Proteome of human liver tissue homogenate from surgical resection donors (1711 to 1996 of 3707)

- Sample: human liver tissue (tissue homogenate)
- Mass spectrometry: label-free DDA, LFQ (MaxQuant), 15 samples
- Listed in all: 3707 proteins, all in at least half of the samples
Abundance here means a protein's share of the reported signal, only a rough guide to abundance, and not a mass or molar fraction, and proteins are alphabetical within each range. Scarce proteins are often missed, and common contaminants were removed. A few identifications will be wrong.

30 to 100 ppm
- ABCB1
- ACOX3
- ADAR
- ADD1
- AFDN
- AFM
- AGK
- AGPAT3
- AGRN
- AHCYL1
- AIF1
- ALG2
- ALG5
- ANXA3
- AP3B1
- API5
- ARHGEF10L
- AZU1
- BCS1L
- C1QB
- CACYBP
- CAMK2G
- CAPRIN1
- CAVIN2
- CCDC90B
- CD36
- CDS2
- CFI
- CLPP
- CLPX
- CNN3
- COPS4
- COPZ1
- COX7A2L
- CPVL
- CRKL
- CSDE1
- CTSH
- CYP4V2
- CYP7B1
- DCAF11
- DCPS
- DDC
- DGAT1
- DHRS3
- DNAH11
- DNAJA3
- DNAJB1
- DNAJC11
- DPP7
- DPP9
- DUSP23
- DYNC1I2
- ECPAS
- EGFR
- EIF1AY
- EIF3G
- EIF3I
- EIF3J
- EPB42
- ETF1
- EWSR1
- FBL
- FHL1
- FLII
- FMO4
- FUBP3
- G3BP1
- G6PD
- GALK2
- GCK
- GLG1
- GLRX5
- GORASP2
- GPNMB
- GPS1
- GSDMD
- HACD2
- HCLS1
- HDDC3
- HLA-DRB1
- HMOX1
- HNRNPDL
- HTATIP2
- HTRA2
- IDE
- IDH3B
- IGKV4-1
- INF2
- IPO7
- ITIH3
- KIF5B
- KRT7
- LIPA
- LMF2
- LNPK
- LRBA
- LYPLA2
- MAGOH/MAGOHB
- MAN2A1
- MAN2C1
- MBLAC2
- MCTS1
- ME1
- MPDU1
- MRI1
- MT-ND5
- MTPN
- MTX1
- MYD88
- MYO1F
- MYO6
- NDUFA8
- NDUFAF2
- NDUFB11
- NDUFB5
- NDUFB8
- NDUFB9
- NDUFS4
- NPLOC4
- NUDT16
- NUDT6
- OGN
- OSTF1
- OXSR1
- PACSIN3
- PDAP1
- PDF
- PDLIM2
- PEX11B
- PEX11G
- PLS1
- PML
- POFUT1
- PPM1F
- PRKCA
- PRPS2
- PSMF1
- PTGFRN
- PTMA
- RAB21
- RABGGTA
- RAP2C/RAP2A
- RETREG3
- RHOG
- RNASE3
- RPL3L
- RPS29
- RUVBL1
- SAFB
- SBDS
- SCRIB
- SDS
- SEC14L4
- SEC24B
- SEL1L
- SERPINF1
- SHTN1
- SLC22A7
- SLC25A10
- SLC25A42
- SLC27A3
- SLC38A4
- SMC3
- SNRPA
- SNRPD1
- SNX1
- SORBS1
- SPAG9
- SPTBN5
- SRI
- SRP54
- SRP68
- SRRT
- SRSF3
- SUGT1
- TARS2
- TBC1D24
- TIMM8A
- TM9SF2
- TMBIM6
- TMCO1
- TMEM256
- TMX1
- TOR1AIP2
- TRAM1
- TXN2
- U2AF1
- UGT1A3
- UGT2B17
- UPF1
- UROD
- VAV2
- VPS4B

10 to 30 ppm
- ABCB7
- ABCF1
- ABRACL
- AGPAT2
- ALYREF
- APOOL
- BAG2
- BPGM
- C6
- CAB39
- CARS1
- CHID1
- CIRBP
- CISD3
- COPS2
- COX7C
- CUL3
- CUL4A
- CZIB
- D2HGDH
- DDX6
- DEK
- DERL1
- DHRS7B
- DNAJC7
- EARS2
- EEFSEC
- EIF4E
- FBN1
- FCGR2B
- FCSK
- FNDC3A
- GET3
- GMFB
- GNB2
- GYS1
- HM13
- HMGB2
- IFITM3
- IGFALS
- KLKB1
- LBR
- LCN2
- LDAH
- LRG1
- LSP1
- LSR
- MAN2B1
- MAVS
- ME2
- MYO1D
- NAXD
- NCKAP1
- NDUFA3
- NHLRC2
- NOC3L
- NUDT21
- NUMA1
- OXSM
- PABPN1/BCL2L2
- PAFAH1B2
- PAFAH1B3
- PAK2
- PCTP
- PMM2
- PPOX
- PREB
- PRPSAP2
- PTGR3
- PURB
- RNF213
- RO60
- SDR39U1
- SEC11C
- SEC23IP
- SERPINB9
- SF3A1
- SHFL
- SLC16A1
- SLC16A2
- SLC25A22
- SORBS3
- SUMO2
- SYVN1
- TBC1D17
- TINAGL1
- TOMM7
- TTN
- TXNDC12
- UBA5
- UFSP2
- VTA1